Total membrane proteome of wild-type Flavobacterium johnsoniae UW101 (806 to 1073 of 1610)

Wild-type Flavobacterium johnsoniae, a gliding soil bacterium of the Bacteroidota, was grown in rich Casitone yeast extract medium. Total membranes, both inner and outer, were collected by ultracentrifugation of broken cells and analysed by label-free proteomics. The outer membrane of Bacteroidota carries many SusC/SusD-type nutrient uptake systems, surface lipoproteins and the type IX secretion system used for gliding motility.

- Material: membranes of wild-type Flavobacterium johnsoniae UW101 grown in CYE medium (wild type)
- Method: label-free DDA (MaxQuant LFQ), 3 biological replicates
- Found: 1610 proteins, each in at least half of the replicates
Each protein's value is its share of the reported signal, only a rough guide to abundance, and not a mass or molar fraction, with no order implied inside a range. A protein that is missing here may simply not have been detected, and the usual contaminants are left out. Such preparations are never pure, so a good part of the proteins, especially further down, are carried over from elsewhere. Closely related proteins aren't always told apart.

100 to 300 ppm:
Symbol,Protein id,Protein name
bioB,A5FLT1,Biotin synthase
Fjoh_0010,A5FP17,Short-chain dehydrogenase/reductase SDR
Fjoh_0011,A5FP18,Uridine kinase
Fjoh_0036,A5FNZ8,"Two component transcriptional regulator, LuxR family"
Fjoh_0048,A5FNX7,Transketolase domain protein
Fjoh_0063,A5FNW4,Tetracyclin repressor-like C-terminal domain-containing protein
Fjoh_0161,A5FNL5,"Anti-FecI sigma factor, FecR"
Fjoh_0174,A5FNL0,Hypothetical lipoprotein
Fjoh_0237,A5FNF3,"Outer membrane protein assembly factor BamB, contains PQQ-like beta-propeller repeat"
Fjoh_0341,A5FN36,Candidate alpha-glycosyltransferase Glycosyltransferase family 4
Fjoh_0429,A5FMU9,Peptidase family M3 Oligopeptidase A
Fjoh_0451,A5FMT6,SprT-like domain-containing protein
Fjoh_0558,A5FMH1,"Peptidase, membrane zinc metallopeptidase, putative"
Fjoh_0580,A5FMG1,"Signal transduction histidine kinase, LytS"
Fjoh_0618,A5FMB4,GspD-like type II secretion system secretin protein
Fjoh_0710,A5FM18,Cystathionine gamma-lyase
Fjoh_0745,A5FLZ1,Nicotinamide phosphoribosyltransferase
Fjoh_0762,A5FLX1,Glycerol-3-phosphate dehydrogenase
Fjoh_0820,A5FLS2,Hypothetical lipoprotein
Fjoh_0824,A5FLQ9,starch synthase
Fjoh_0843,A5FLP3,Magnesium transporter MgtE
Fjoh_0903,A5FLH8,Predicted collagenase (Porphyromonas type) MEROPS family U32
Fjoh_0937,A5FLF8,histidine kinase
Fjoh_0941,A5FLE2,"Transcriptional regulator, AraC family"
Fjoh_0954,A5FLD8,DUF4836 family protein
Fjoh_0958,A5FLC7,Cytochrome c551/c552-like protein
Fjoh_0983,A5FL97,T9SS C-terminal target domain-containing protein
Fjoh_1028,A5FL55,Uncharacterized protein
Fjoh_1070,A5FL11,Lipoprotein-releasing system permease protein
Fjoh_1112,A5FKW8,SSS sodium solute transporter superfamily
Fjoh_1126,A5FKV3,ribose-phosphate diphosphokinase
Fjoh_1130,A5FKV7,Amidophosphoribosyltransferase
Fjoh_1153,A5FKT6,AAA domain-containing protein
Fjoh_1177,A5FKQ1,Hypothetical lipoprotein
Fjoh_1262,A5FKH1,"Candidate alpha,alpha-trehalase Glycoside hydrolase family 37"
Fjoh_1316,A5FKC0,Outer membrane protein beta-barrel domain-containing protein
Fjoh_1476,A5FJW3,Carboxypeptidase-like regulatory domain-containing protein
Fjoh_1522,A5FJS1,DUF3078 domain-containing protein
Fjoh_1541,A5FJP1,Heavy metal transport/detoxification protein
Fjoh_1588,A5FJJ6,TonB-dependent receptor
Fjoh_1589,A5FJJ7,Hypothetical lipoprotein
Fjoh_1670,A5FJB1,"Efflux transporter, RND family, MFP subunit"
Fjoh_1677,A5FJB8,Type IX secretion system membrane protein PorP/SprF
Fjoh_1709,A5FJ77,Glyoxalase/bleomycin resistance protein/dioxygenase
Fjoh_1763,A5FJ25,DUF445 domain-containing protein
Fjoh_1781,A5FJ05,Lipid/polyisoprenoid-binding YceI-like domain-containing protein
Fjoh_1815,A5FIX2,GatB/Yqey domain protein
Fjoh_1848,A5FIU0,Transcriptional regulator
Fjoh_1949,A5FII5,PpiC-type peptidyl-prolyl cis-trans isomerase
Fjoh_2129,A5FI06,D-lactate dehydrogenase (Cytochrome)
Fjoh_2166,A5FHW7,Uncharacterized protein
Fjoh_2281,A5FHK8,Peptidase family M1 possible nickel uptake system protein
Fjoh_2300,A5FHJ6,Hypothetical lipoprotein
Fjoh_2316,A5FHH5,histidine kinase
Fjoh_2407,A5FH93,Hypothetical lipoprotein
Fjoh_2425,A5FH65,Alpha-glycosyltransferase-like protein Glycosyltransferase family 4
Fjoh_2499,A5FGZ0,Hypothetical lipoprotein
Fjoh_2515,A5FGX7,Candidate beta-D-/alpha-L glycosyltransferase Glycosyltransferase family 2
Fjoh_2557,A5FGU2,"Pyridoxal-5-phosphate-dependent enzyme, beta subunit"
Fjoh_2560,A5FGS7,Probable transcriptional regulatory protein Fjoh_2560
Fjoh_2603,A5FGN7,SRPBCC family protein
Fjoh_2736,A5FGB4,Peptidase M42 family protein
Fjoh_2802,A5FG43,Phospholipid/glycerol acyltransferase
Fjoh_2837,A5FG12,Uridine phosphorylase
Fjoh_2839,A5FG14,2OG-Fe(II) oxygenase
Fjoh_2882,A5FFX0,S1/P1 Nuclease
Fjoh_2918,A5FFT7,"DNA polymerase III, delta subunit"
Fjoh_3012,A5FFI7,ATP-binding protein
Fjoh_3185,A5FF12,AsmA family protein
Fjoh_3266,A5FEU2,Type VI secretion system contractile sheath protein TssC
Fjoh_3320,A5FEN2,TonB-dependent siderophore receptor
Fjoh_3327,A5FEM3,4-hydroxy-tetrahydrodipicolinate reductase
Fjoh_3416,A5FEE2,Nitrilase/cyanide hydratase and apolipoprotein N-acyltransferase
Fjoh_3420,A5FEC9,Uncharacterized protein
Fjoh_3466,A5FE93,DUF4835 family protein
Fjoh_3511,A5FE51,Hypothetical lipoprotein
Fjoh_3526,A5FE22,Response regulator receiver protein
Fjoh_3841,A5FD66,Carboxypeptidase regulatory-like domain-containing protein
Fjoh_3904,A5FD02,Hydrogenase accessory protein HypB
Fjoh_3981,A5FCS6,Hypothetical lipoprotein
Fjoh_4034,A5FCL7,"Transcriptional regulator, HxlR family"
Fjoh_4094,A5FCG9,RagB/SusD domain protein
Fjoh_4095,A5FCH0,SusC-like TonB-dependent receptor
Fjoh_4131,A5FCD3,"Transporter, hydrophobe/amphiphile efflux-1 (HAE1) family"
Fjoh_4132,A5FCD4,"Efflux transporter, RND family, MFP subunit"
Fjoh_4143,A5FCB4,"AAA ATPase, central domain protein"
Fjoh_4199,A5FC63,DUF2911 domain-containing protein
Fjoh_4342,A5FBR5,Heat shock protein DnaJ domain protein
Fjoh_4531,A5FB96,DNA polymerase III subunit gamma/tau
Fjoh_4589,A5FB36,N-acetylglucosamine kinase-like protein
Fjoh_4672,A5FAV5,RagB/SusD domain protein
Fjoh_4763,A5FAL3,carbonic anhydrase
Fjoh_4782,A5FAI7,Acyl-CoA synthetase (AMP-forming)/AMP-acid ligase II-like protein
Fjoh_4875,A5FA86,Uncharacterized protein
Fjoh_4879,A5FA90,"Cytochrome bd ubiquinol oxidase, subunit I"
Fjoh_4888,A5FA81,Lipid/polyisoprenoid-binding YceI-like domain-containing protein
Fjoh_4928,A5FA42,Metal dependent phosphohydrolase
Fjoh_4930,A5FA36,Hypothetical lipoprotein
Fjoh_4967,A5FA05,Hypothetical lipoprotein
Fjoh_4994,A5F9X5,Undecaprenyl-phosphate galactose phosphotransferase
Fjoh_4997,A5F9W9,Peptidyl-prolyl cis-trans isomerase
Fjoh_5049,A5F9S2,ABC transporter related
fmt,A5FNN7,Methionyl-tRNA formyltransferase
fumC,A5FAJ1,Fumarate hydratase class II
gcvT,A5FGS9,Aminomethyltransferase
gltX,A5FL73,Glutamate--tRNA ligase
glyQS,A5FLU2,Glycine--tRNA ligase
gmk,A5FLY8,Guanylate kinase
guaB,A5FHS6,Inosine-5-monophosphate dehydrogenase
hemA1,A5FLE3,Glutamyl-tRNA reductase 1
lpxK,A5FNE6,Tetraacyldisaccharide 4'-kinase
metG,A5FLM7,Methionine--tRNA ligase
murQ,A5FAF8,N-acetylmuramic acid 6-phosphate etherase
prmC,A5F9R7,Release factor glutamine methyltransferase
purA,A5FHR3,Adenylosuccinate synthetase
purL,A5FAQ1,Phosphoribosylformylglycinamidine synthase
pyrE,A5FGN8,Orotate phosphoribosyltransferase
pyrG,A5FHA4,CTP synthase
pyrH,A5FMF5,Uridylate kinase
rlmN,A5FJ06,Probable dual-specificity RNA methyltransferase RlmN
sprT,A5FJX0,SprT
tatC,A5FNA6,Sec-independent protein translocase protein TatC
tyrS,A5FMI1,Tyrosine--tRNA ligase

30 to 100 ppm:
Symbol,Accession,Protein
acpP,A5FKU7,Acyl carrier protein
aroC,A5FB38,Chorismate synthase
dnaG,A5FIZ9,DNA primase
engB,A5FIZ1,Probable GTP-binding protein EngB
fabV,A5FE91,Enoyl-[acyl-carrier-protein] reductase [NADH]
Fjoh_0069,A5FNV5,Hypothetical lipoprotein
Fjoh_0102,A5FNS3,"Peptidase, family S33 unassigned peptidases"
Fjoh_0168,A5FNK4,Aldo/keto reductase
Fjoh_0245,A5FND1,"Membrane bound O-acyl transferase, MBOAT family protein"
Fjoh_0279,A5FNA2,FAD dependent oxidoreductase
Fjoh_0282,A5FNA5,KpsF/GutQ family protein
Fjoh_0302,A5FN90,"Membrane bound O-acyl transferase, MBOAT family protein"
Fjoh_0310,A5FN79,Candidate beta-D-/alpha-L glycosyltransferase Glycosyltransferase family 2
Fjoh_0327,A5FN61,Transport permease protein
Fjoh_0337,A5FN52,NAD-dependent epimerase/dehydratase
Fjoh_0348,A5FN43,Cupin domain-containing protein
Fjoh_0410,A5FMX8,"AAA ATPase, central domain protein"
Fjoh_0449,A5FMT4,ABC transporter permease
Fjoh_0453,A5FMT8,Short-chain dehydrogenase/reductase SDR
Fjoh_0543,A5FMJ0,histidine kinase
Fjoh_0546,A5FMJ3,Hypothetical lipoprotein
Fjoh_0551,A5FMI2,NAD-dependent epimerase/dehydratase
Fjoh_0561,A5FMH4,Hypothetical lipoprotein
Fjoh_0578,A5FMF9,Sodium/hydrogen exchanger
Fjoh_0600,A5FMD0,Hypothetical lipoprotein
Fjoh_0637,A5FM98,histidine kinase
Fjoh_0725,A5FM02,Succinylglutamate desuccinylase/aspartoacylase
Fjoh_0728,A5FM05,"Homogentisate 1,2-dioxygenase"
Fjoh_0827,A5FLR2,Esterase
Fjoh_0837,A5FLQ5,TM2 domain containing protein+B7201
Fjoh_0849,A5FLN3,Hypothetical lipoprotein
Fjoh_0898,A5FLJ0,Ankyrin
Fjoh_0923,A5FLG4,Uncharacterized protein
Fjoh_0928,A5FLE9,"TonB-dependent receptor, plug"
Fjoh_0936,A5FLF7,Enoyl-CoA hydratase/isomerase
Fjoh_0959,A5FLC8,PgPepO oligopeptidase peptidase family M13
Fjoh_1012,A5FL79,glutamine--tRNA ligase
Fjoh_1052,A1E5U0,Polymer-forming cytoskeletal protein
Fjoh_1095,A5FKY9,"ABC-2 type transporter, permease component"
Fjoh_1107,A5FKY1,Short-chain dehydrogenase/reductase SDR
Fjoh_1174,A5FKR5,DUF2480 family protein
Fjoh_1180,A5FKQ4,FeS assembly protein SufD
Fjoh_1257,A5FKI3,Alpha-ketoglutarate decarboxylase
Fjoh_1291,A5FKE6,Response regulator receiver protein
Fjoh_1314,A5FKB8,SusC-like TonB-dependent receptor
Fjoh_1387,A5FK55,Mevalonate kinase-like protein
Fjoh_1396,A5FK47,HI0933 family protein
Fjoh_1404,A5FK30,"Transcriptional regulator, LacI family"
Fjoh_1418,A5FK21,3-hydroxy-3-methylglutaryl coenzyme A reductase
Fjoh_1442,A5FJY9,histidine kinase
Fjoh_1464,A5FJW8,Surface antigen (D15)
Fjoh_1492,A5FJU4,homoserine dehydrogenase
Fjoh_1543,A5FJP3,Peptidase subfamily M16B-like protein
Fjoh_1566,A5FJM4,Candidate beta-glycosidase Glycoside hydrolase family 30
Fjoh_1784,A5FJ08,Polyprenyl synthetase
Fjoh_1789,A5FIZ8,Outer membrane protein beta-barrel domain-containing protein
Fjoh_1827,A5FIW7,Peptidase S24/S26A/S26B/S26C domain-containing protein
Fjoh_1875,A5FIR8,TonB-dependent receptor
Fjoh_1887,A5FIQ6,TonB-dependent receptor
Fjoh_1888,A5FIP3,"Transcriptional regulator, BadM/Rrf2 family"
Fjoh_1893,A5FIP8,Zoocin A peptidase family M23
Fjoh_1932,A5FIK9,Acyl-CoA dehydrogenase domain protein
Fjoh_1962,A5FII2,Calpastatin
Fjoh_1972,A5FIH3,"Beta-barrel porin-2, OmpL-like. bbp2"
Fjoh_2031,A5FIB0,Histidine kinase internal region
Fjoh_2036,A5FIA1,Hypothetical lipoprotein
Fjoh_2110,A5FI33,Permease YjgP/YjgQ family protein
Fjoh_2111,A5FI22,Possible lipoprotein carrier protein LolA
Fjoh_2230,A5FHQ4,DUF4350 domain-containing protein
Fjoh_2287,A5FHJ8,Uncharacterized protein
Fjoh_2379,A5FHB6,Peptidoglycan-binding LysM
Fjoh_2410,A5FH80,HTH OST-type domain-containing protein
Fjoh_2431,A5FH56,SusC-like TonB-dependent receptor
Fjoh_2432,A5FH57,RagB/SusD domain protein
Fjoh_2466,A5FH32,TonB-dependent receptor
Fjoh_2501,A5FGZ2,histidine kinase
Fjoh_2506,A5FGY5,DUF1003 domain-containing protein
Fjoh_2509,A5FGY8,Smr domain-containing protein
Fjoh_2556,A5FGU1,Oligopeptidase B
Fjoh_2590,A5FGQ6,Tetratricopeptide TPR_2 repeat protein
Fjoh_2801,A5FG42,Spermine synthase
Fjoh_2806,A5FG47,Phosphoenolpyruvate carboxylase
Fjoh_2809,A5FG34,DNA primase
Fjoh_2850,A5FFZ1,DEAD/DEAH box helicase domain protein
Fjoh_2900,A5FFV6,UDP-3-O-(3-hydroxymyristoyl) glucosamine N-acyltransferase
Fjoh_2927,A5FFS8,Patatin
Fjoh_3230,A5FEW9,"Signal transduction histidine kinase, LytS"
Fjoh_3240,A5FEW1,"RND efflux system, outer membrane lipoprotein, NodT family"
Fjoh_3321,A5FEN3,3-ketoacyl-CoA thiolase
Fjoh_3403,A5FEE7,Aspartate ammonia-lyase
Fjoh_3413,A5FED9,Agmatine deiminase
Fjoh_3440,A5FEB5,DUF3575 domain-containing protein
Fjoh_3496,A5FE54,Hypothetical lipoprotein
Fjoh_3498,A5FE56,Nucleotide modification associated domain-containing protein
Fjoh_3705,A5FDK5,Hypothetical lipoprotein
Fjoh_3882,A5FD25,SusC-like TonB-dependent receptor
Fjoh_3921,A5FCY6,Candidate polysaccharide-forming beta-glycosyltransferase Glycosyltransferase family 2
Fjoh_3925,A5FCZ0,histidine kinase
Fjoh_3938,A5FCX2,NAD(P)-binding domain-containing protein
Fjoh_4040,A5FCM1,PepSY-associated TM helix domain protein
Fjoh_4056,A5FCK2,L-aspartate oxidase
Fjoh_4058,A5FCK4,Anaerobic ribonucleoside-triphosphate reductase
Fjoh_4069,A5FCJ8,Flavodoxin/nitric oxide synthase
Fjoh_4154,A5FCA6,Uncharacterized protein
Fjoh_4280,A5FBX9,Short-chain dehydrogenase/reductase SDR
Fjoh_4298,A5FBW4,"Transcriptional regulator, TetR family"
Fjoh_4302,A5FBV5,Hypothetical lipoprotein
Fjoh_4393,A5FBM8,site-specific DNA-methyltransferase (adenine-specific)
Fjoh_4396,A5FBL4,Type I restriction enzyme endonuclease subunit
Fjoh_4476,A5FBE6,Zeta toxin domain-containing protein
Fjoh_4507,A5FBB2,"Cl-channel, voltage-gated family protein"
Fjoh_4532,A5FB81,NAD(P)H dehydrogenase (Quinone)
Fjoh_4541,A5FB75,Allergen V5/Tpx-1 family protein
Fjoh_4586,A5FB33,Organic solvent tolerance protein OstA-like protein
Fjoh_4628,A5FAZ3,"Two component transcriptional regulator, LuxR family"
Fjoh_4657,A5FAX1,ornithine aminotransferase
Fjoh_4677,A5FAU3,Virion core protein (Lumpy skin disease virus)-like protein
Fjoh_4758,A5FAK8,OmpH family outer membrane protein
Fjoh_4787,A5FAH7,Saccharopine dehydrogenase
Fjoh_4802,A5FAH6,Hypothetical lipoprotein
Fjoh_4918,A5FA49,Transferase hexapeptide repeat containing protein
Fjoh_4922,A5FA44,Plasmid pRiA4b Orf3-like domain-containing protein
Fjoh_4941,A5FA29,Membrane protein involved in aromatic hydrocarbon degradation
Fjoh_5017,A5F9U9,Peroxidase
gmd,A5FN45,"GDP-mannose 4,6-dehydratase"
ileS,A5FM29,Isoleucine--tRNA ligase
katG,A5FD11,Catalase-peroxidase
lipA,A5FNF9,Lipoyl synthase
mntH,A5FLF3,Divalent metal cation transporter MntH
mutL,A5FNH2,DNA mismatch repair protein MutL
pfkA,A5FB25,ATP-dependent 6-phosphofructokinase
pgi,A5FLZ7,Glucose-6-phosphate isomerase
proC,A5FLP2,Pyrroline-5-carboxylate reductase
proS,A5FA31,Proline--tRNA ligase
radA,A5FLR3,DNA repair protein RadA
remC,A5FNG2,RemC Candidate alpha-glycosyltransferase Glycosyltransferase family 4
rimO,A5FA30,Ribosomal protein uS12 methylthiotransferase RimO
rplX,A5FMY9,Large ribosomal subunit protein uL24
rsmG,A5FJ42,Ribosomal RNA small subunit methyltransferase G
sprA,Q5I6C7,SprA
sprE,A1E5T9,SprE
thiL,A5FLT7,Thiamine-monophosphate kinase
tpx,A5FI25,Thiol peroxidase
trpB,A5FA73,Tryptophan synthase beta chain
valS,A5FHM0,Valine--tRNA ligase